## exbD (Biopolymer transport protein ExbD/TolR) in Bordetella pertussis

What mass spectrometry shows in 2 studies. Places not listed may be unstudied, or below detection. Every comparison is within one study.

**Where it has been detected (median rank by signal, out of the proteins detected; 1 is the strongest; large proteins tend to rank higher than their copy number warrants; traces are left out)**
cultured cells: no. 1500 of 2300 (1 study)

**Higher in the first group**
Bordetella pertussis Tohama I cultured in Steiner-Scholte medium | hfq deletion vs wild type, both in iron-depleted medium | 1.8x (n=4)
Bordetella pertussis Tohama I cultured in Steiner-Scholte medium | iron-depleted vs iron-replete medium, wild type | quantified only in WT iron-depleted (n=4)
Bordetella pertussis Tohama I cultured in Steiner-Scholte medium | iron-depleted vs iron-replete medium, hfq mutant | quantified only in hfq mutant iron-depleted (n=4)